**Zea mays ZEAMMB73_Zm00001d006760 – Eukaryotic translation initiation factor 5A**

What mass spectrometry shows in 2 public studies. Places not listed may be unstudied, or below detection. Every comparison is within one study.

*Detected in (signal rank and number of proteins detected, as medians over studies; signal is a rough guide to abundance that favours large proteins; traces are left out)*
- root (Zea mays with Herbaspirillum seropedicae) [#170 of 1000 (1 study)]
- embryo [#1100 of 1700 (1 study)]

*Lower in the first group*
- Herbaspirillum seropedicae HRC54 inoculation vs uninoculated — roots of maize seedlings (var. Dekalb 7815) grown in CaCl2 solution — 1.5× (n=3)